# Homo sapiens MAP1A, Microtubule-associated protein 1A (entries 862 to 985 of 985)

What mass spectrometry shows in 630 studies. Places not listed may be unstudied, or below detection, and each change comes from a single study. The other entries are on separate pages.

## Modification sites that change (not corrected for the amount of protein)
S2629 phosphorylation (P78559): activation for 15 min vs unstimulated, in human Jurkat T cells: 1.5-fold lower (n=3)
S2629 phosphorylation (P78559): activation for 6 h vs unstimulated, in human Jurkat T cells: 1.7-fold lower (n=3)
S2629 phosphorylation (P78559): activation for 18 h vs unstimulated, in human Jurkat T cells: 1.9-fold lower (n=3)
S2629 phosphorylation (P78559): brigatinib (2.5 µM, 24 h) vs untreated, in human OVCAR-8 ovarian cancer cells: 2.1-fold higher (n=3)
S2629 phosphorylation (P78559): USP7 inhibitor (4 h) vs untreated, in human retinal pigment epithelial cells: 1.5-fold lower (n=2)
S2629 phosphorylation (P78559): okadaic acid vs untreated, in human retinal pigment epithelial cells: 2.2-fold lower (n=3)
S2629 and/or T2631 phosphorylation (P78559): monkeypox virus infection (12 h) vs mock, in human foreskin fibroblast HFF-1 cells: 1.6-fold lower (n=5)
S2649 phosphorylation (P78559): 30 min anti-IgM stimulation vs unstimulated, both with DMSO solvent, in human BL-2 Burkitt lymphoma cells: 1.5-fold lower (n=2)
S2649 phosphorylation (P78559): DYRK1B-SFB overexpression (doxycycline, 36 h) vs DYRK1B control line, in human RPE1 epithelial cells: 1.4-fold higher (n=2)
S2664 phosphorylation (P78559): advanced heart failure vs non-failing control, in left ventricle myocardium of adult humans: 2.3-fold higher (n=8)
S2664 phosphorylation (P78559): brigatinib (2.5 µM, 24 h) vs untreated, in human OVCAR-8 ovarian cancer cells: 1.8-fold higher (n=3)
S2664 phosphorylation (P78559): 8 days vs 0 min of differentiation, in human pluripotent stem cells differentiating into cerebral organoids: 1.8-fold higher (n=4)
S319 phosphorylation (P78559): okadaic acid vs untreated, in human retinal pigment epithelial cells: 1.5-fold higher (n=3)
S319 and/or S322 phosphorylation (P78559): 10 µM L41 (72 h) vs untreated, in human U251 glioblastoma cells: 1.8-fold higher (n=4)
S319 and/or S322 phosphorylation (P78559): 10 µM ALGERNON (72 h) vs untreated, in human U251 glioblastoma cells: 3.1-fold lower (n=4)
S319 and/or S322 phosphorylation (P78559): DYRK1A knockdown (doxycycline 72 h) vs same cells without doxycycline, in human U251 glioblastoma cells carrying doxycycline-inducible shRNA: 2.2-fold lower (n=4)
S526 phosphorylation (P78559): 10% serum (10 min) vs untreated, in human cardiac myocytes (HCM) in culture: 13-fold lower (n=4)
S526 phosphorylation (P78559): okadaic acid vs untreated, in human retinal pigment epithelial cells: 1.5-fold lower (n=3)
S526 phosphorylation (P78559): 2 µM rosiglitazone vs solvent control, in differentiated human SGBS adipocytes at day 12: 1.9-fold lower (n=4)
S526 and/or S527 phosphorylation (P78559): activation for 15 min vs unstimulated, in human Jurkat T cells: 2.9-fold higher (n=3)
S526 and/or S527 phosphorylation (P78559): activation for 6 h vs unstimulated, in human Jurkat T cells: 6.4-fold higher (n=3)
S526 and/or S527 phosphorylation (P78559): activation for 18 h vs unstimulated, in human Jurkat T cells: 1.8-fold higher (n=3)
S527 phosphorylation (P78559): okadaic acid vs untreated, in human retinal pigment epithelial cells: 1.5-fold lower (n=3)
S527 phosphorylation (P78559): 2 µM rosiglitazone vs solvent control, in differentiated human SGBS adipocytes at day 12: 2-fold lower (n=4)
S605 phosphorylation (P78559): 10% serum (10 min) vs untreated, in human cardiac myocytes (HCM) in culture: 2.6-fold lower (n=4)
S605 phosphorylation (P78559): 10% serum (10 min) vs untreated, in human DLD-1 cells: 7-fold higher (n=4)
S605 phosphorylation (P78559): 10% serum (10 min) vs untreated, in human ML-1 cells: 3-fold lower (n=4)
S605 phosphorylation (P78559): SCF (30 min) vs untreated, in human skin-derived mast cells cultured from skin: 1.6-fold lower (n=3)
S605 phosphorylation (P78559): SCF (30 min) vs untreated, in human skin-derived mast cells cultured from foreskin tissue: 1.6-fold lower (n=3)
S605 phosphorylation (P78559): 8 days vs 0 min of differentiation, in human pluripotent stem cells differentiating into cerebral organoids: 1.5-fold higher (n=4)
S612 phosphorylation (P78559): cisplatin for 24 h vs untreated, V5-CT45 cells, in human OVCAR5 ovarian cancer cells: 3.3-fold higher (n=4)
S612 phosphorylation (P78559): DYRK1B-SFB overexpression (doxycycline, 36 h) vs DYRK1B control line, in human RPE1 epithelial cells: 1.9-fold higher (n=2)
S612 phosphorylation (P78559): 8 days vs 0 min of differentiation, in human pluripotent stem cells differentiating into cerebral organoids: 2.3-fold higher (n=4)
S612 phosphorylation (P78559): 10 µM ALGERNON (72 h) vs untreated, in human U251 glioblastoma cells: 2.2-fold lower (n=4)
S612 phosphorylation (P78559): DYRK1A knockdown (doxycycline 72 h) vs same cells without doxycycline, in human U251 glioblastoma cells carrying doxycycline-inducible shRNA: 1.8-fold lower (n=4)
S612 phosphorylation (P78559): ionizing irradiation vs untreated, RNA-Bee lysis, in human U2OS osteosarcoma cells: 1.5-fold higher (n=3)
S644 phosphorylation (P78559): advanced heart failure vs non-failing control, in left ventricle myocardium of adult humans: 1.9-fold higher (n=8)
S644 phosphorylation (P78559): activation for 6 h vs unstimulated, in human Jurkat T cells: 2-fold lower (n=3)
S644 phosphorylation (P78559): activation for 18 h vs unstimulated, in human Jurkat T cells: 1.6-fold lower (n=3)
S644 phosphorylation (P78559): 4 days vs 0 min of differentiation, in human pluripotent stem cells differentiating into cerebral organoids: 1.5-fold higher (n=4)
S644 phosphorylation (P78559): 8 days vs 0 min of differentiation, in human pluripotent stem cells differentiating into cerebral organoids: 2.5-fold higher (n=4)
S644 phosphorylation (P78559): 10 µM ALGERNON (72 h) vs untreated, in human U251 glioblastoma cells: 1.8-fold lower (n=4)
S667 phosphorylation (P78559): advanced heart failure vs non-failing control, in left ventricle myocardium of adult humans: 1.9-fold higher (n=8)
S667 phosphorylation (P78559): vvDD-IL2 vaccinia virus infection vs mock, in human PANC-1 pancreatic carcinoma cells: 1.4-fold lower (n=4)
S667 phosphorylation (P78559): okadaic acid vs untreated, in human retinal pigment epithelial cells: 1.4-fold lower (n=3)
S667 phosphorylation (P78559): 4 days vs 0 min of differentiation, in human pluripotent stem cells differentiating into cerebral organoids: 1.4-fold higher (n=4)
S667 phosphorylation (P78559): 8 days vs 0 min of differentiation, in human pluripotent stem cells differentiating into cerebral organoids: 2.3-fold higher (n=4)
S874 phosphorylation (P78559): 10% serum (10 min) vs untreated, in human cardiac myocytes (HCM) in culture: 25-fold higher (n=4)
S896 phosphorylation (P78559): CRP-XL (10 µg/ml, 5 min) vs resting, in washed blood platelets from healthy adult volunteers: 1.4-fold lower (n=5)
S896 phosphorylation (P78559): DYRK1B-SFB overexpression (doxycycline, 36 h) vs DYRK1B control line, in human RPE1 epithelial cells: 2.4-fold higher (n=2)
S896 phosphorylation (P78559): 4 days vs 0 min of differentiation, in human pluripotent stem cells differentiating into cerebral organoids: 1.6-fold higher (n=4)
S896 phosphorylation (P78559): 8 days vs 0 min of differentiation, in human pluripotent stem cells differentiating into cerebral organoids: 2.4-fold higher (n=4)
S899 phosphorylation (P78559): CT45 siRNA vs control siRNA, carboplatin, in human 59M ovarian cancer cells: 1.8-fold higher (n=4)
S900 phosphorylation (P78559): DYRK1B-SFB overexpression (doxycycline, 36 h) vs DYRK1B control line, in human RPE1 epithelial cells: 2.5-fold higher (n=2)
S900 phosphorylation (P78559): 2 µM rosiglitazone vs solvent control, in differentiated human SGBS adipocytes at day 12: 4.4-fold higher (n=4)
S909 phosphorylation (P78559): glucagon vs vehicle, in human hepatocellular carcinoma cells, phosphopeptide-enriched: quantified only in glucagon (n=4)
S909 phosphorylation (P78559): 8 days vs 0 min of differentiation, in human pluripotent stem cells differentiating into cerebral organoids: 2.8-fold higher (n=4)
S909 phosphorylation (P78559): 10 µM ALGERNON (72 h) vs untreated, in human U251 glioblastoma cells: 1.9-fold lower (n=4)
S986 phosphorylation (P78559): 10% serum (10 min) vs untreated, in human cardiac myocytes (HCM) in culture: 1.6-fold lower (n=4)
S986 phosphorylation (P78559): activation for 6 h vs unstimulated, in human Jurkat T cells: 1.6-fold higher (n=3)
S986 phosphorylation (P78559): MRTX1257 (24 h) vs DMSO, in human MIA PaCa-2 pancreatic cancer cells: 1.4-fold higher (n=4)
S986 phosphorylation (P78559): USP7 inhibitor (2 h) vs untreated, in human retinal pigment epithelial cells: 1.9-fold lower (n=3)
S986 phosphorylation (P78559): USP7 inhibitor (4 h) vs untreated, in human retinal pigment epithelial cells: 2.4-fold lower (n=2)
S986 phosphorylation (P78559): okadaic acid vs untreated, in human retinal pigment epithelial cells: 1.4-fold lower (n=3)
S986 phosphorylation (P78559): DYRK1A(WT)-SFB overexpression vs parental, in human RPE-1 retinal pigment epithelial cells: 2-fold higher (n=4)
S986 phosphorylation (P78559): kinase-dead DYRK1A(K188R)-SFB vs wild-type DYRK1A-SFB overexpression, in human RPE-1 retinal pigment epithelial cells: 1.8-fold lower (n=4)
S986 phosphorylation (P78559): differentiated adipocytes (solvent) vs preadipocytes, in differentiated human SGBS adipocytes at day 12 vs human SGBS preadipocytes: 1.6-fold lower (n=4)
S986 phosphorylation (P78559): 10 µM ALGERNON (72 h) vs untreated, in human U251 glioblastoma cells: 2.1-fold lower (n=4)
S996 phosphorylation (P78559): 10% serum (10 min) vs untreated, in human DLD-1 cells: 4-fold higher (n=4)
S996 phosphorylation (P78559): 2 µM rosiglitazone vs solvent control, in differentiated human SGBS adipocytes at day 12: 2.2-fold lower (n=4)
S996 phosphorylation (P78559): 8 days vs 0 min of differentiation, in human pluripotent stem cells differentiating into cerebral organoids: 1.9-fold higher (n=4)
S996 phosphorylation (P78559): DYRK1A knockdown (doxycycline 72 h) vs same cells without doxycycline, in human U251 glioblastoma cells carrying doxycycline-inducible shRNA: 1.8-fold lower (n=4)
T1163 phosphorylation (P78559): DYRK1A(WT)-SFB overexpression vs parental, in human RPE-1 retinal pigment epithelial cells: 2.4-fold higher (n=4)
T1163 phosphorylation (P78559): kinase-dead DYRK1A(K188R)-SFB vs wild-type DYRK1A-SFB overexpression, in human RPE-1 retinal pigment epithelial cells: 2.1-fold lower (n=4)
T1177 phosphorylation (P78559): 2 µM rosiglitazone vs solvent control, in differentiated human SGBS adipocytes at day 12: quantified only in solvent (n=4)
T1177 phosphorylation (P78559): differentiated adipocytes (solvent) vs preadipocytes, in differentiated human SGBS adipocytes at day 12 vs human SGBS preadipocytes: 3.9-fold higher (n=4)
T1318 phosphorylation (P78559): 10% serum (10 min) vs untreated, in human cardiac myocytes (HCM) in culture: 1.7-fold higher (n=4)
T1653 phosphorylation (P78559): brigatinib (2.5 µM, 24 h) vs untreated, in human OVCAR-8 ovarian cancer cells: 1.5-fold higher (n=3)
T1656 phosphorylation (P78559): 2 µM rosiglitazone vs solvent control, in differentiated human SGBS adipocytes at day 12: 1.8-fold lower (n=4)
T1674 phosphorylation (P78559): 8 days vs 0 min of differentiation, in human pluripotent stem cells differentiating into cerebral organoids: 1.5-fold higher (n=4)
T1789 phosphorylation (P78559): 10% serum (10 min) vs untreated, in human cardiac myocytes (HCM) in culture: 17-fold higher (n=4)
T1834 phosphorylation (P78559): CRP-XL (10 µg/ml, 5 min) vs resting, in washed blood platelets from healthy adult volunteers: 2.9-fold higher (n=5)
T1835 phosphorylation (P78559): 10% serum (10 min) vs untreated, in human cardiac myocytes (HCM) in culture: 1.7-fold higher (n=4)
T1835 phosphorylation (P78559): 10% serum (10 min) vs untreated, in human ML-1 cells: 3-fold higher (n=4)
T1835 phosphorylation (P78559): 2 µM rosiglitazone vs solvent control, in differentiated human SGBS adipocytes at day 12: 1.8-fold lower (n=4)
T1957 phosphorylation (P78559): 10% serum (10 min) vs untreated, in human cardiac myocytes (HCM) in culture: 11-fold higher (n=4)
T1957 phosphorylation (P78559): DYRK1A(WT)-SFB overexpression vs parental, in human RPE-1 retinal pigment epithelial cells: 4.3-fold higher (n=4)
T1957 phosphorylation (P78559): kinase-dead DYRK1A(K188R)-SFB vs wild-type DYRK1A-SFB overexpression, in human RPE-1 retinal pigment epithelial cells: 3.5-fold lower (n=4)
T1957 phosphorylation (P78559): 2 µM rosiglitazone vs solvent control, in differentiated human SGBS adipocytes at day 12: 1.7-fold lower (n=4)
T2105 phosphorylation (P78559): CT45 siRNA vs control siRNA, untreated, in human 59M ovarian cancer cells: 2-fold higher (n=4)
T2105 phosphorylation (P78559): DYRK1A(WT)-SFB overexpression vs parental, in human RPE-1 retinal pigment epithelial cells: 2.4-fold higher (n=4)
T2105 phosphorylation (P78559): kinase-dead DYRK1A(K188R)-SFB vs wild-type DYRK1A-SFB overexpression, in human RPE-1 retinal pigment epithelial cells: 1.9-fold lower (n=4)
T2105 phosphorylation (P78559): 8 days vs 0 min of differentiation, in human pluripotent stem cells differentiating into cerebral organoids: 2.8-fold higher (n=4)
T2631 phosphorylation (P78559): activation for 15 min vs unstimulated, in human Jurkat T cells: 1.7-fold lower (n=3)
T2631 phosphorylation (P78559): activation for 6 h vs unstimulated, in human Jurkat T cells: 3.3-fold lower (n=3)
T2631 phosphorylation (P78559): activation for 18 h vs unstimulated, in human Jurkat T cells: 2-fold lower (n=3)
T504 phosphorylation (P78559): 30 min anti-IgM stimulation vs unstimulated, both with DMSO solvent, in human BL-2 Burkitt lymphoma cells: 1.6-fold higher (n=2)
T504 phosphorylation (P78559): CRP-XL (10 µg/ml, 5 min) vs resting, in washed blood platelets from healthy adult volunteers: 1.8-fold higher (n=5)
T504 phosphorylation (P78559): 10% serum (10 min) vs untreated, in human cardiac myocytes (HCM) in culture: 1.7-fold higher (n=4)
T504 phosphorylation (P78559): advanced heart failure vs non-failing control, in left ventricle myocardium of adult humans: 4.2-fold higher (n=8)
T504 phosphorylation (P78559): monkeypox virus infection (24 h) vs mock, in human foreskin fibroblast HFF-1 cells: 1.7-fold higher (n=5)
T504 phosphorylation (P78559): 10% serum (10 min) vs untreated, in human ML-1 cells: 2.4-fold higher (n=4)
T504 phosphorylation (P78559): USP7 inhibitor (2 h) vs untreated, in human retinal pigment epithelial cells: 1.4-fold higher (n=3)
T504 phosphorylation (P78559): USP7 inhibitor (4 h) vs untreated, in human retinal pigment epithelial cells: 1.4-fold higher (n=2)
T504 phosphorylation (P78559): okadaic acid vs untreated, in human retinal pigment epithelial cells: 1.6-fold higher (n=3)
T504 phosphorylation (P78559): DYRK1B-SFB overexpression (doxycycline, 36 h) vs DYRK1B control line, in human RPE1 epithelial cells: 1.3-fold lower (n=2)
T504 phosphorylation (P78559): DYRK1A(WT)-SFB overexpression vs parental, in human RPE-1 retinal pigment epithelial cells: 1.8-fold higher (n=4)
T504 phosphorylation (P78559): 2 µM rosiglitazone vs solvent control, in differentiated human SGBS adipocytes at day 12: 1.5-fold lower (n=4)
T504 phosphorylation (P78559): SCF (8 min) vs untreated, in human skin-derived mast cells cultured from skin: 5.4-fold higher (n=3)
T504 phosphorylation (P78559): SCF (30 min) vs untreated, in human skin-derived mast cells cultured from skin: 5.2-fold higher (n=3)
T504 phosphorylation (P78559): SCF (8 min) vs untreated, in human skin-derived mast cells cultured from foreskin tissue: 5.4-fold higher (n=3)
T504 phosphorylation (P78559): SCF (30 min) vs untreated, in human skin-derived mast cells cultured from foreskin tissue: 5.2-fold higher (n=3)
T504 phosphorylation (P78559): 8 days vs 0 min of differentiation, in human pluripotent stem cells differentiating into cerebral organoids: 1.4-fold higher (n=4)
T504 phosphorylation (P78559): trametinib (1 µM, 2 h) vs DMSO, in human WM239a melanoma cells stably expressing BRAF V600E: 6-fold lower (n=4)
T532 phosphorylation (P78559): okadaic acid vs untreated, in human retinal pigment epithelial cells: 1.4-fold lower (n=3)
T616 phosphorylation (P78559): cisplatin for 24 h vs untreated, V5-CT45 cells, in human OVCAR5 ovarian cancer cells: 2.7-fold higher (n=4)
T616 phosphorylation (P78559): okadaic acid vs untreated, in human retinal pigment epithelial cells: 1.6-fold lower (n=3)
T616 phosphorylation (P78559): DYRK1B-SFB overexpression (doxycycline, 36 h) vs DYRK1B control line, in human RPE1 epithelial cells: 1.5-fold higher (n=2)
T616 phosphorylation (P78559): DYRK1A(WT)-SFB overexpression vs parental, in human RPE-1 retinal pigment epithelial cells: 2.5-fold higher (n=4)
T616 phosphorylation (P78559): kinase-dead DYRK1A(K188R)-SFB vs wild-type DYRK1A-SFB overexpression, in human RPE-1 retinal pigment epithelial cells: 1.8-fold lower (n=4)
T616 phosphorylation (P78559): 10 µM ALGERNON (72 h) vs untreated, in human U251 glioblastoma cells: 2.3-fold lower (n=4)
T616 phosphorylation (P78559): DYRK1A knockdown (doxycycline 72 h) vs same cells without doxycycline, in human U251 glioblastoma cells carrying doxycycline-inducible shRNA: 1.8-fold lower (n=4)
Y120 phosphorylation (P78559): DYRK1A(WT)-SFB overexpression vs parental, in human RPE-1 retinal pigment epithelial cells: 1.6-fold higher (n=4)
Y1555 phosphotyrosine (P78559): pirtobrutinib vs DMSO in BTK L528W cells, in human TMD8 lymphoma cells expressing BTK: 1.8-fold lower (n=3)